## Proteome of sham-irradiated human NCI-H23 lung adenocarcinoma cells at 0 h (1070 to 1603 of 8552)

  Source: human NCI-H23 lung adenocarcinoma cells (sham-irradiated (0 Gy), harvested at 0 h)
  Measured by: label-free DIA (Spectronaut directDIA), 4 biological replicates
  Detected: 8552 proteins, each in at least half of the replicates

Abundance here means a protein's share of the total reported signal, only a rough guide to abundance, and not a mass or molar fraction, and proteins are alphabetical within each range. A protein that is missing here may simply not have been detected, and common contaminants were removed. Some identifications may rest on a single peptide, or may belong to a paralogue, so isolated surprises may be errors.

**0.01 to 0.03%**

| gene | protein |
| --- | --- |
| 16 |  |
| 30 |  |
| AARS1 | Alanine--tRNA ligase |
| ABCB7 | Iron-sulfur clusters transporter ABCB7, mitochondrial |
| ABCD3 | ATP-binding cassette sub-family D member 3 |
| ABCE1 | ATP-binding cassette sub-family E member 1 |
| ABCF2 | ATP-binding cassette sub-family F member 2 |
| ABHD10 | Palmitoyl-protein thioesterase ABHD10, mitochondrial |
| ABHD11 | sn-1-specific diacylglycerol lipase ABHD11 |
| ABHD16A | Phosphatidylserine lipase ABHD16A |
| ACAD9 | Complex I assembly factor ACAD9, mitochondrial |
| ACTN4 | Alpha-actinin-4 |
| ADAM10 | Disintegrin and metalloproteinase domain-containing protein 10 |
| ADAM9 | Disintegrin and metalloproteinase domain-containing protein 9 |
| ADH5 | Alcohol dehydrogenase class-3 |
| AGFG1 | Arf-GAP domain and FG repeat-containing protein 1 |
| AGPAT1 | 1-acyl-sn-glycerol-3-phosphate acyltransferase alpha |
| AHCYL1 | S-adenosylhomocysteine hydrolase-like protein 1 |
| AKR1B1 | Aldo-keto reductase family 1 member B1 |
| ALDH4A1 | Delta-1-pyrroline-5-carboxylate dehydrogenase, mitochondrial |
| ALDOC | Fructose-bisphosphate aldolase C |
| ALG10 | Dol-P-Glc:Glc(2)Man(9)GlcNAc(2)-PP-Dol alpha-1,2-glucosyltransferase |
| ANP32B | Acidic leucine-rich nuclear phosphoprotein 32 family member B |
| ANP32E | Acidic leucine-rich nuclear phosphoprotein 32 family member E |
| ANXA11 | Annexin A11 |
| ANXA6 | Annexin A6 |
| AP1G1 | AP-1 complex subunit gamma-1 |
| AP1M1 | AP-1 complex subunit mu-1 |
| AP2A1 | AP-2 complex subunit alpha-1 |
| AP2M1 | AP-2 complex subunit mu |
| ARCN1 | Coatomer subunit delta |
| ARF4 | ADP-ribosylation factor 4 |
| ARF5 | ADP-ribosylation factor 5 |
| ARGLU1 | Arginine and glutamate-rich protein 1 |
| ARL6IP5 | PRA1 family protein 3 |
| ARL8A | ADP-ribosylation factor-like protein 8A |
| ASNS | Asparagine synthetase [glutamine-hydrolyzing] |
| ATAD1 | Outer mitochondrial transmembrane helix translocase |
| ATL2 | Atlastin-2 |
| ATP13A1 | Endoplasmic reticulum transmembrane helix translocase |
| ATP5MJ | ATP synthase F(0) complex subunit j, mitochondrial |
| ATP6V0D1 | V-type proton ATPase subunit d 1 |
| ATXN2L | Ataxin-2-like protein |
| AURKAIP1 | Small ribosomal subunit protein mS38 |
| B4GALNT1 | Beta-1,4 N-acetylgalactosaminyltransferase 1 |
| BAG6 | Large proline-rich protein BAG6 |
| BAIAP2L1 | BAR/IMD domain-containing adapter protein 2-like 1 |
| BCAS2 | Pre-mRNA-splicing factor SPF27 |
| BCLAF1 | Bcl-2-associated transcription factor 1 |
| BCS1L | Mitochondrial chaperone BCS1 |
| BET1 | BET1 homolog |
| BOLA2 | BolA-like protein 2 |
| BOLA3 | BolA-like protein 3 |
| BTF3L4 | Transcription factor BTF3 homolog 4 |
| CAD | Multifunctional protein CAD |
| CALM1/CALM2/CALM3 | Calmodulin-1 |
| CAST | Calpastatin |
| CCAR2 | Cell cycle and apoptosis regulator protein 2 |
| CCDC47 | PAT complex subunit CCDC47 |
| CCL20 | C-C motif chemokine 20 |
| CCT6B | T-complex protein 1 subunit zeta-2 |
| CD2AP | CD2-associated protein |
| CDC37 | Hsp90 co-chaperone Cdc37 |
| CDC5L | Cell division cycle 5-like protein |
| CEP72 | Centrosomal protein of 72 kDa |
| CERS6 | Ceramide synthase 6 |
| CHAF1B | Chromatin assembly factor 1 subunit B |
| CHCHD6 | MICOS complex subunit MIC25 |
| CHD1L | Chromodomain-helicase-DNA-binding protein 1-like |
| CHD4 | DNA helicase |
| CHMP1A | Charged multivesicular body protein 1a |
| CHMP4B | Charged multivesicular body protein 4b |
| CKMT1A | Creatine kinase U-type, mitochondrial |
| CLUH | Clustered mitochondria protein homolog |
| CNIH4 | Protein cornichon homolog 4 |
| CNP | 2',3'-cyclic-nucleotide 3'-phosphodiesterase |
| COPB1 | Coatomer subunit beta |
| CORO1C | Coronin-1C |
| COX7C | Cytochrome c oxidase subunit 7C, mitochondrial |
| CREB1 | Cyclic AMP-responsive element-binding protein 1 |
| CSRP1 | Cysteine and glycine-rich protein 1 |
| CSTF1 | Cleavage stimulation factor subunit 1 |
| CTNNBL1 | Beta-catenin-like protein 1 |
| CTNND1 | Catenin delta-1 |
| CYB5A | Cytochrome b5 |
| CYB5B | Cytochrome b5 type B |
| CYFIP1 | Cytoplasmic FMR1-interacting protein 1 |
| DCUN1D5 | DCN1-like protein 5 |
| DCXR | L-xylulose reductase |
| DDB2 | DNA damage-binding protein 2 |
| DDX19A | ATP-dependent RNA helicase DDX19A |
| DDX27 | Probable ATP-dependent RNA helicase DDX27 |
| DENND5B | DENN domain-containing protein 5B |
| DIABLO | Diablo IAP-binding mitochondrial protein |
| DIMT1 | Dimethyladenosine transferase |
| DNAJB11 | DnaJ homolog subfamily B member 11 |
| DNAJC10 | DnaJ homolog subfamily C member 10 |
| DNM1L | Dynamin-1-like protein |
| DPM1 | Dolichol-phosphate mannosyltransferase subunit 1 |
| DPM3 | Dolichol-phosphate mannosyltransferase subunit 3 |
| DPYSL2 | Dihydropyrimidinase like 2 |
| DSG2 | Desmoglein-2 |
| DUSP12 | Dual specificity protein phosphatase 12 |
| DUSP23 | Dual specificity protein phosphatase 23 |
| DYNC1I2 | Cytoplasmic dynein 1 intermediate chain 2 |
| DYNC1LI1 | Cytoplasmic dynein 1 light intermediate chain 1 |
| DYNC1LI2 | Cytoplasmic dynein 1 light intermediate chain 2 |
| EHD4 | EH domain-containing protein 4 |
| EIF2S2 | Eukaryotic translation initiation factor 2 subunit 2 |
| EIF3F | Eukaryotic translation initiation factor 3 subunit F |
| EIF3G | Eukaryotic translation initiation factor 3 subunit G |
| EIF3H | Eukaryotic translation initiation factor 3 subunit H |
| EIF3J | Eukaryotic translation initiation factor 3 subunit J |
| EIF4E | Eukaryotic translation initiation factor 4E |
| EIF4G1 | Eukaryotic translation initiation factor 4 gamma 1 |
| EIF5B | Eukaryotic translation initiation factor 5B |
| EMC2 | ER membrane protein complex subunit 2 |
| EMC6 | ER membrane protein complex subunit 6 |
| EWSR1 | RNA-binding protein EWS |
| EXOSC2 | Exosome complex component RRP4 |
| EXOSC4 | Exosome complex component RRP41 |
| F11R | Junctional adhesion molecule A |
| FABP5 | Fatty acid-binding protein 5 |
| FAM3C | Protein FAM3C |
| FAM98B | Protein FAM98B |
| FARSA | Phenylalanine--tRNA ligase alpha subunit |
| FECH | Ferrochelatase, mitochondrial |
| FKBP10 | Peptidyl-prolyl cis-trans isomerase FKBP10 |
| FKBP1A | Peptidyl-prolyl cis-trans isomerase FKBP1A |
| FLAD1 | FAD synthase |
| FLNB | Filamin-B |
| FLOT1 | Flotillin-1 |
| FMC1 | Protein FMC1 homolog |
| GBA1 | Lysosomal acid glucosylceramidase |
| GET3 | ATPase GET3 |
| GHITM | Growth hormone-inducible transmembrane protein |
| GLG1 | Golgi apparatus protein 1 |
| GNS | N-acetylglucosamine-6-sulfatase |
| GOT1 | Aspartate aminotransferase, cytoplasmic |
| GPRC5A | Retinoic acid-induced protein 3 |
| GSPT1 | Eukaryotic peptide chain release factor GTP-binding subunit ERF3A |
| GTPBP10 | GTP-binding protein 10 |
| H3BNC9 | Small ribosomal subunit protein eS17 |
| HACD3 | Very-long-chain (3R)-3-hydroxyacyl-CoA dehydratase 3 |
| HARS2 | Histidine--tRNA ligase, mitochondrial |
| hCG_1984214 | HCG1984214, isoform CRA_a |
| HDHD5 | Haloacid dehalogenase-like hydrolase domain-containing 5 |
| HIBADH | 3-hydroxyisobutyrate dehydrogenase, mitochondrial |
| HMGN2 | Non-histone chromosomal protein HMG-17 |
| HMGN3 | High mobility group nucleosome-binding domain-containing protein 3 |
| HMGN4 | High mobility group nucleosome-binding domain-containing protein 4 |
| HNRNPA3 | Heterogeneous nuclear ribonucleoprotein A3 |
| HNRNPH3 | Heterogeneous nuclear ribonucleoprotein H3 |
| HNRNPUL2 | Heterogeneous nuclear ribonucleoprotein U-like protein 2 |
| HSDL1 | Inactive hydroxysteroid dehydrogenase-like protein 1 |
| IDH1 | Isocitrate dehydrogenase [NADP] cytoplasmic |
| IGF2BP3 | Insulin-like growth factor 2 mRNA-binding protein 3 |
| IMP4 | U3 small nucleolar ribonucleoprotein protein IMP4 |
| IRF2BPL | Probable E3 ubiquitin-protein ligase IRF2BPL |
| IST1 | IST1 homolog |
| ITGA5 | Integrin alpha-5 |
| ITGAV | Integrin alpha-V |
| KDM2A | Lysine-specific demethylase 2A |
| KIF2C | Kinesin-like protein KIF2C |
| KIF4A | Chromosome-associated kinesin KIF4A |
| KPNA4 | Importin subunit alpha-3 |
| KRR1 | KRR1 small subunit processome component homolog |
| L2HGDH | L-2-hydroxyglutarate dehydrogenase, mitochondrial |
| LAMB1 | Laminin subunit beta-1 |
| LAMTOR1 | Ragulator complex protein LAMTOR1 |
| LANCL1 | Glutathione S-transferase LANCL1 |
| LARS1 | Leucine--tRNA ligase, cytoplasmic |
| LCLAT1 | Lysocardiolipin acyltransferase 1 |
| LEMD2 | LEM domain-containing protein 2 |
| LIMA1 | LIM domain and actin-binding protein 1 |
| LIN7C | Protein lin-7 homolog C |
| LSG1 | Large subunit GTPase 1 homolog |
| LSM7 | U6 snRNA-associated Sm-like protein LSm7 |
| LYPLA1 | Acyl-protein thioesterase 1 |
| MACROH2A1 | Core histone macro-H2A.1 |
| MAD2L1 | Mitotic spindle assembly checkpoint protein MAD2A |
| MAGT1 | Dolichyl-diphosphooligosaccharide--protein glycosyltransferase subunit MAGT1 |
| MAP1LC3B2/MAP1LC3B | Microtubule-associated protein 1 light chain 3 beta 2 |
| MAP2K3 | Dual specificity mitogen-activated protein kinase kinase 3 |
| MAPK1 | Mitogen-activated protein kinase 1 |
| MARCHF5 | E3 ubiquitin-protein ligase MARCHF5 |
| MCM4 | DNA replication licensing factor MCM4 |
| MCU | Calcium uniporter protein, mitochondrial |
| MEF2D | Myocyte-specific enhancer factor 2D |
| MFN2 | Mitofusin-2 |
| MICOS10 | MICOS complex subunit MIC10 |
| MIEF1 | Mitochondrial ribosome and complex I assembly factor AltMIEF1 |
| MME | Neprilysin |
| MPI | Mannose-6-phosphate isomerase |
| MRE11 | Double-strand break repair protein MRE11 |
| MRPL13 | Large ribosomal subunit protein uL13m |
| MRPL15 | Large ribosomal subunit protein uL15m |
| MRPL18 | Large ribosomal subunit protein uL18m |
| MRPL2 | Large ribosomal subunit protein uL2m |
| MRPL20 | Large ribosomal subunit protein bL20m |
| MRPL22 | Large ribosomal subunit protein uL22m |
| MRPL24 | Large ribosomal subunit protein uL24m |
| MRPL27 | Large ribosomal subunit protein bL27m |
| MRPL47 | Large ribosomal subunit protein uL29m |
| MRPL54 | Large ribosomal subunit protein mL54 |
| MRPL58 | Large ribosomal subunit protein mL62 |
| MRPS18A | Large ribosomal subunit protein mL66 |
| MRPS26 | Small ribosomal subunit protein mS26 |
| MRPS33 | Small ribosomal subunit protein mS33 |
| MRTO4 | mRNA turnover protein 4 homolog |
| MT2A | Metallothionein-2 |
| MTCH1 | Mitochondrial carrier homolog 1 |
| MTFP1 | Mitochondrial fission process protein 1 |
| MTHFR | Methylenetetrahydrofolate reductase (NADPH) |
| MTX1 | Metaxin-1 |
| NAP1L1 | Nucleosome assembly protein 1-like 1 |
| NAT10 | RNA cytidine acetyltransferase |
| NCAPH | Condensin complex subunit 2 |
| NCEH1 | Neutral cholesterol ester hydrolase 1 |
| NCKAP1 | Nck-associated protein 1 |
| NDC1 | Nucleoporin NDC1 |
| NDUFA6 | NADH dehydrogenase [ubiquinone] 1 alpha subcomplex subunit 6 |
| NDUFAF7 | Protein arginine methyltransferase NDUFAF7, mitochondrial |
| NDUFB10 | NADH dehydrogenase [ubiquinone] 1 beta subcomplex subunit 10 |
| NDUFB3 | NADH dehydrogenase [ubiquinone] 1 beta subcomplex subunit 3 |
| NDUFC2 | NADH dehydrogenase [ubiquinone] 1 subunit C2 |
| NDUFS7 | NADH dehydrogenase [ubiquinone] iron-sulfur protein 7, mitochondrial |
| NDUFS8 | NADH dehydrogenase [ubiquinone] iron-sulfur protein 8, mitochondrial |
| NEDD8 | Ubiquitin-like protein NEDD8 |
| NFKB2 | Nuclear factor NF-kappa-B p100 subunit |
| NHP2 | H/ACA ribonucleoprotein complex subunit 2 |
| NPTN | Neuroplastin |
| NSDHL | Sterol-4-alpha-carboxylate 3-dehydrogenase, decarboxylating |
| NT5DC3 | 5'-nucleotidase domain-containing protein 3 |
| NUP153 | Nuclear pore complex protein Nup153 |
| NUP210 | Nuclear pore membrane glycoprotein 210 |
| NUP37 | Nucleoporin Nup37 |
| NUP50 | Nuclear pore complex protein Nup50 |
| NUP62 | Nuclear pore glycoprotein p62 |
| NUP88 | Nuclear pore complex protein Nup88 |
| NUP98 | Nuclear pore complex protein Nup98-Nup96 |
| NUTF2 | Nuclear transport factor 2 |
| OSTC | Oligosaccharyltransferase complex subunit OSTC |
| OXA1L | Mitochondrial inner membrane protein OXA1L |
| P4HA1 | Prolyl 4-hydroxylase subunit alpha-1 |
| PACSIN2 | Protein kinase C and casein kinase substrate in neurons protein 2 |
| PAFAH1B2 | Platelet-activating factor acetylhydrolase IB subunit alpha2 |
| PAK1IP1 | p21-activated protein kinase-interacting protein 1 |
| PAPSS2 | Bifunctional 3'-phosphoadenosine 5'-phosphosulfate synthase 2 |
| PCNX4 | Pecanex-like protein 4 |
| PDAP1 | 28 kDa heat- and acid-stable phosphoprotein |
| PDCD5 | Programmed cell death protein 5 |
| PDE4DIP | Phosphodiesterase 4D interacting protein |
| PDIA5 | Protein disulfide-isomerase A5 |
| PDS5A | Sister chromatid cohesion protein PDS5 homolog A |
| PELP1 | Proline-, glutamic acid- and leucine-rich protein 1 |
| PGAM1 | Phosphoglycerate mutase 1 |
| PHYKPL | 5-phosphohydroxy-L-lysine phospho-lyase |
| PICALM | Phosphatidylinositol-binding clathrin assembly protein |
| PIN4 | Peptidyl-prolyl cis-trans isomerase NIMA-interacting 4 |
| PKN2 | Serine/threonine-protein kinase N2 |
| PLIN3 | Perilipin-3 |
| PLPP2 | Phospholipid phosphatase 2 |
| PNO1 | RNA-binding protein PNO1 |
| PNP | Purine nucleoside phosphorylase |
| POLR1C | DNA-directed RNA polymerases I and III subunit RPAC1 |
| PPA2 | Inorganic pyrophosphatase 2, mitochondrial |
| PPFIBP1 | Liprin-beta-1 |
| PPIE | Peptidyl-prolyl cis-trans isomerase E |
| PPL | Periplakin |
| PPP2CB | Serine/threonine-protein phosphatase 2A catalytic subunit beta isoform |
| PRKAR2A | cAMP-dependent protein kinase type II-alpha regulatory subunit |
| PRMT1 | Protein arginine N-methyltransferase 1 |
| PRPF3 | U4/U6 small nuclear ribonucleoprotein Prp3 |
| PRPF4 | U4/U6 small nuclear ribonucleoprotein Prp4 |
| PRPF40A | Pre-mRNA-processing factor 40 homolog A |
| PSAT1 | Phosphoserine aminotransferase |
| PSMC6 | 26S proteasome regulatory subunit 10B |
| PSMD11 | 26S proteasome non-ATPase regulatory subunit 11 |
| PSMD2 | 26S proteasome non-ATPase regulatory subunit 2 |
| PSME2 | Proteasome activator complex subunit 2 |
| PTPN11 | Tyrosine-protein phosphatase non-receptor type 11 |
| PWP2 | Periodic tryptophan protein 2 homolog |
| PYGL | Glycogen phosphorylase, liver form |
| RAB18 | Ras-related protein Rab-18 |
| RAB1B | Ras-related protein Rab-1B |
| RAB21 | Ras-related protein Rab-21 |
| RAB8B | Ras-related protein Rab-8B |
| RAC2 | Rac family small GTPase 2 |
| RAE1 | mRNA export factor RAE1 |
| RALB | Ras-related protein Ral-B |
| RAP2A | Ras-related protein Rap-2a |
| RAVER1 | Ribonucleoprotein, PTB binding 1 |
| RBM26 | RNA-binding protein 26 |
| RBM3 | RNA-binding protein 3 |
| RBM4 | RNA-binding protein 4 |
| RBX1 | E3 ubiquitin-protein ligase RBX1 |
| RDH13 | Retinol dehydrogenase 13 |
| RFC2 | Replication factor C subunit 2 |
| RFC4 | Replication factor C subunit 4 |
| RFC5 | Replication factor C subunit 5 |
| RHEB | GTP-binding protein Rheb |
| RIOX1 | Ribosomal oxygenase 1 |
| RNPS1 | RNA-binding protein with serine-rich domain 1 |
| RPL36AL | Ribosomal protein eL42-like |
| RPS24 | Small ribosomal subunit protein eS24 |
| RPS27 | Small ribosomal subunit protein eS27 |
| RRM2 | Ribonucleoside-diphosphate reductase subunit M2 |
| RTN3 | Reticulon-3 |
| SACM1L | Phosphatidylinositol-3-phosphatase SAC1 |
| SBDS | Ribosome maturation protein SBDS |
| SCAMP3 | Secretory carrier-associated membrane protein 3 |
| SCFD1 | Sec1 family domain-containing protein 1 |
| SEC24C | Protein transport protein Sec24C |
| SERPING1 | Plasma protease C1 inhibitor |
| SF3B4 | Splicing factor 3B subunit 4 |
| SH3GL1 | Endophilin-A2 |
| SIN3A | Paired amphipathic helix protein Sin3a |
| SLC25A10 | Mitochondrial dicarboxylate carrier |
| SLC25A20 | Mitochondrial carnitine/acylcarnitine carrier protein |
| SLC30A7 | Zinc transporter 7 |
| SLC39A14 | Metal cation symporter ZIP14 |
| SLC4A2 | Anion exchange protein 2 |
| SMARCC2 | SWI/SNF complex subunit SMARCC2 |
| SMARCD1 | SWI/SNF-related matrix-associated actin-dependent regulator of chromatin subfamily D member 1 |
| SMARCD2 | SWI/SNF-related matrix-associated actin-dependent regulator of chromatin subfamily D member 2 |
| SMARCE1 | SWI/SNF-related matrix-associated actin-dependent regulator of chromatin subfamily E member 1 |
| SMU1 | WD40 repeat-containing protein SMU1 |
| SNRPB2 | U2 small nuclear ribonucleoprotein B'' |
| SNTB2 | Beta-2-syntrophin |
| SNW1 | SNW domain-containing protein 1 |
| SNX12 | Sorting nexin-12 |
| SPCS3 | Signal peptidase complex subunit 3 |
| SRRM1 | Serine/arginine repetitive matrix protein 1 |
| SRRT | Serrate RNA effector molecule homolog |
| STAT1 | Signal transducer and activator of transcription 1-alpha/beta |
| STAU1 | Double-stranded RNA-binding protein Staufen homolog 1 |
| STEAP3 | Metalloreductase STEAP3 |
| STRN | Striatin |
| STX12 | Syntaxin-12 |
| STX4 | Syntaxin-4 |
| SUCLG2 | Succinate--CoA ligase [GDP-forming] subunit beta, mitochondrial |
| TAMM41 | Phosphatidate cytidylyltransferase, mitochondrial |
| TARS2 | Threonine--tRNA ligase, mitochondrial |
| TBCB | Tubulin-folding cofactor B |
| TCEA1 | Transcription elongation factor A protein 1 |
| TEX264 | Testis-expressed protein 264 |
| TFPI2 | Tissue factor pathway inhibitor 2 |
| TGOLN2 | Trans-Golgi network integral membrane protein 2 |
| THAP11 | THAP domain-containing protein 11 |
| THEM6 | Protein THEM6 |
| THNSL1 | Threonine synthase-like 1 |
| THRAP3 | Thyroid hormone receptor-associated protein 3 |
| TICAM2 | TIR domain-containing adapter molecule 2 |
| TM9SF3 | Transmembrane 9 superfamily member 3 |
| TMA7 | Translation machinery-associated protein 7 |
| TMED4 | Transmembrane emp24 domain-containing protein 4 |
| TMEM11 | Transmembrane protein 11, mitochondrial |
| TMEM14C | Transmembrane protein 14C |
| TMEM214 | Transmembrane protein 214 |
| TNPO1 | Transportin-1 |
| TOR1AIP1 | Torsin-1A-interacting protein 1 |
| TPH1 | Tryptophan 5-hydroxylase 1 |
| TPM2 | Tropomyosin beta chain |
| TPX2 | Targeting protein for Xklp2 |
| TRA2B | Transformer-2 protein homolog beta |
| TRIR | Telomerase RNA component interacting RNase |
| TRIT1 | tRNA dimethylallyltransferase |
| TSR1 | Pre-rRNA-processing protein TSR1 homolog |
| TYMS | Thymidylate synthase |
| UBE2H | Ubiquitin-conjugating enzyme E2 H |
| UBLCP1 | Ubiquitin-like domain-containing CTD phosphatase 1 |
| UBXN1 | UBX domain-containing protein 1 |
| UFD1 | Ubiquitin recognition factor in ER-associated degradation protein 1 |
| UFL1 | E3 UFM1-protein ligase 1 |
| UFM1 | Ubiquitin-fold modifier 1 |
| UGGT2 | UDP-glucose:glycoprotein glucosyltransferase 2 |
| UMPS | Uridine 5'-monophosphate synthase |
| UPF1 | Regulator of nonsense transcripts 1 |
| USP14 | Ubiquitin carboxyl-terminal hydrolase 14 |
| VAMP2 | Vesicle-associated membrane protein 2 |
| VAMP7 | Vesicle-associated membrane protein 7 |
| VMA21 | Vacuolar ATPase assembly integral membrane protein VMA21 |
| VPS26A | Vacuolar protein sorting-associated protein 26A |
| VPS35 | Vacuolar protein sorting-associated protein 35 |
| VRK1 | Serine/threonine-protein kinase VRK1 |
| VTA1 | Vacuolar protein sorting-associated protein VTA1 homolog |
| WASF2 | Actin-binding protein WASF2 |
| WDHD1 | WD repeat and HMG-box DNA-binding protein 1 |
| WDR36 | WD repeat-containing protein 36 |
| WDR62 | WD repeat-containing protein 62 |
| WFS1 | Wolframin |
| XPO5 | Exportin-5 |
| YTHDF2 | YTH domain-containing family protein 2 |
| YWHAQ | 14-3-3 protein theta |
| ZC3H15 | Zinc finger CCCH domain-containing protein 15 |
| ZDHHC4 | Palmitoyltransferase ZDHHC4 |
| ZFPL1 | Zinc finger protein-like 1 |
| ZMPSTE24 | CAAX prenyl protease 1 homolog |
| ZNF207 | BUB3-interacting and GLEBS motif-containing protein ZNF207 |
| ZNF326 | DBIRD complex subunit ZNF326 |

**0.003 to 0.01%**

| symbol | name |
| --- | --- |
| ACADSB | Short/branched chain specific acyl-CoA dehydrogenase, mitochondrial |
| AQR | RNA helicase aquarius |
| ARHGAP10 | Rho GTPase-activating protein 10 |
| ARMC10 | Armadillo repeat-containing protein 10 |
| ATP5IF1 | ATPase inhibitor, mitochondrial |
| ATP6V0A1 | V-type proton ATPase 116 kDa subunit a 1 |
| B2M | Beta-2-microglobulin |
| C1D | Nuclear nucleic acid-binding protein C1D |
| CAPNS1 | Calpain small subunit 1 |
| CBX1 | Chromobox protein homolog 1 |
| CHP1 | Calcineurin B homologous protein 1 |
| CIP2A | Protein CIP2A |
| CLDN1 | Claudin-1 |
| CLINT1 | Clathrin interactor 1 |
| CMTR1 | Cap-specific mRNA (nucleoside-2'-O-)-methyltransferase 1 |
| COPS3 | COP9 signalosome complex subunit 3 |
| COPZ1 | Coatomer subunit zeta-1 |
| CPOX | Oxygen-dependent coproporphyrinogen-III oxidase, mitochondrial |
| CPT2 | Carnitine O-palmitoyltransferase 2, mitochondrial |
| CSTF3 | Cleavage stimulation factor subunit 3 |
| CTPS1 | CTP synthase 1 |
| CTSZ | Cathepsin Z |
| CWC15 | Spliceosome-associated protein CWC15 homolog |
| CYB5R1 | NADH-cytochrome b5 reductase 1 |
| DIS3 | Exosome complex exonuclease RRP44 |
| DPYSL3 | Dihydropyrimidinase-related protein 3 |
| E9PSI1 | Transmembrane 9 superfamily member |
| EEF1E1 | Eukaryotic translation elongation factor 1 epsilon-1 |
| EMC7 | Endoplasmic reticulum membrane protein complex subunit 7 |
| ERBB2 | Receptor tyrosine-protein kinase erbB-2 |
| ERGIC3 | Endoplasmic reticulum-Golgi intermediate compartment protein 3 |
| ERH | Enhancer of rudimentary homolog |
| ESYT2 | Extended synaptotagmin 2 |
| EXOC4 | Exocyst complex component 4 |
| FEN1 | Flap endonuclease 1 |
| FKBP8 | Peptidyl-prolyl cis-trans isomerase FKBP8 |
| FXN | Frataxin, mitochondrial |
| GAR1 | H/ACA ribonucleoprotein complex subunit 1 |
| GKAP1 | G kinase-anchoring protein 1 |
| GNG12 | Guanine nucleotide-binding protein G(I)/G(S)/G(O) subunit gamma-12 |
| GNG5 | Guanine nucleotide-binding protein G(I)/G(S)/G(O) subunit gamma-5 |
| GPAT4 | Glycerol-3-phosphate acyltransferase 4 |
| GPKOW | G-patch domain and KOW motifs-containing protein |
| GPS1 | COP9 signalosome complex subunit 1 |
| GRWD1 | Glutamate-rich WD repeat-containing protein 1 |
| HNRNPF | Heterogeneous nuclear ribonucleoprotein F |
| HPRT1 | Hypoxanthine-guanine phosphoribosyltransferase |
| HSDL2 | Hydroxysteroid dehydrogenase-like protein 2 |
| HSPA13 | Heat shock 70 kDa protein 13 |
| ISCU | Iron-sulfur cluster assembly enzyme ISCU |
| LYAR | Cell growth-regulating nucleolar protein |
| MACROH2A2 | Core histone macro-H2A.2 |
| MAGOH | Protein mago nashi homolog |
| MCCC2 | Methylcrotonoyl-CoA carboxylase beta chain, mitochondrial |
| MKKS | Alternative protein MKKS |
| MLH1 | DNA mismatch repair protein Mlh1 |
| MRPL14 | Large ribosomal subunit protein uL14m |
| MRPL28 | Large ribosomal subunit protein bL28m |
| MRPL44 | Large ribosomal subunit protein mL44 |
| MRPL53 | Large ribosomal subunit protein mL53 |
| MRPS24 | Small ribosomal subunit protein uS3m |
| MYG1 | MYG1 exonuclease |
| NAA15 | N-alpha-acetyltransferase 15, NatA auxiliary subunit |
| NAP1L4 | Nucleosome assembly protein 1-like 4 |
| NCBP1 | Nuclear cap-binding protein subunit 1 |
| NDUFA2 | NADH dehydrogenase [ubiquinone] 1 alpha subcomplex subunit 2 |
| NDUFA5 | NADH dehydrogenase [ubiquinone] 1 alpha subcomplex subunit 5 |
| NDUFB7 | NADH dehydrogenase [ubiquinone] 1 beta subcomplex subunit 7 |
| NECTIN2 | Nectin-2 |
| NEURL4 | Neuralized-like protein 4 |
| NOL7 | U3 small nucleolar RNA-associated protein NOL7 |
| NOP56 | Nucleolar protein 56 |
| NOTCH2 | Neurogenic locus notch homolog protein 2 |
| NSFL1C | NSFL1 cofactor p47 |
| NUCB1 | Nucleobindin-1 |
| NUP107 | Nuclear pore complex protein Nup107 |
| NUP58 | Nucleoporin p58/p45 |
| ORC2 | Origin recognition complex subunit 2 |
| ORMDL3 | ORM1-like protein 3 |
| OTUB1 | Ubiquitin thioesterase OTUB1 |
| PALS2 | Protein PALS2 |
| PC | Pyruvate carboxylase, mitochondrial |
| PFDN1 | Prefoldin subunit 1 |
| PLBD2 | Putative phospholipase B-like 2 |
| POFUT1 | GDP-fucose protein O-fucosyltransferase 1 |
| POLR2E | DNA-directed RNA polymerases I, II, and III subunit RPABC1 |
| PPM1G | Protein phosphatase 1G |
| PPP1R18 | Phostensin |
| PRAF2 | PRA1 family protein 2 |
| PRORP | Mitochondrial ribonuclease P catalytic subunit |
| PSMA2 | Proteasome subunit alpha type-2 |
| PTDSS2 | Phosphatidylserine synthase 2 |
| PVR | PVR cell adhesion molecule |
| PYCR2 | Pyrroline-5-carboxylate reductase 2 |
| RABGGTB | Geranylgeranyl transferase type-2 subunit beta |
| RBM42 | RNA-binding protein 42 |
| RBM8A | RNA-binding protein 8A |
| RHOG | Rho-related GTP-binding protein RhoG |
| RNF40 | E3 ubiquitin-protein ligase BRE1B |
| RPL37 | Large ribosomal subunit protein eL37 |
| RRP15 | RRP15-like protein |
| RSU1 | Ras suppressor protein 1 |
| SCAF4 | SR-related and CTD-associated factor 4 |
| SCCPDH | Saccharopine dehydrogenase-like oxidoreductase |
| SEC23A | Protein transport protein Sec23A |
| SF3A2 | Splicing factor 3A subunit 2 |
| SGTA | Small glutamine-rich tetratricopeptide repeat-containing protein alpha |
| SH3BGRL3 | SH3 domain-binding glutamic acid-rich-like protein 3 |
| SLC4A7 | Sodium bicarbonate cotransporter 3 |
| SNRPC | U1 small nuclear ribonucleoprotein C |
| SPR | Sepiapterin reductase |
| SRP72 | Signal recognition particle subunit SRP72 |
| SUGT1 | Protein SGT1 homolog |
| SYMPK | Symplekin |
| SYS1 | Protein SYS1 homolog |
| TBL1XR1 | F-box-like/WD repeat-containing protein TBL1XR1 |
| THOC2 | THO complex subunit 2 |
| THOC6 | THO complex subunit 6 |
| TIMM10 | Mitochondrial import inner membrane translocase subunit Tim10 |
| TIMM13 | Mitochondrial import inner membrane translocase subunit Tim13 |
| TMEM245 | Transmembrane protein 245 |
| TMEM258 | Dolichyl-diphosphooligosaccharide--protein glycosyltransferase subunit TMEM258 |
| TOP2A | DNA topoisomerase 2-alpha |
| TOR1AIP2 | Torsin-1A-interacting protein 2 |
| TTC1 | Tetratricopeptide repeat protein 1 |
| TUBG1 | Tubulin gamma-1 chain |
| UBE2S | Ubiquitin-conjugating enzyme E2 S |
| USP7 | Ubiquitin carboxyl-terminal hydrolase 7 |
| UTP20 | Small subunit processome component 20 homolog |
| YIPF4 | Protein YIPF4 |
| YWHAB | 14-3-3 protein beta/alpha |
| YWHAH | 14-3-3 protein eta |
| YY1 | Transcriptional repressor protein YY1 |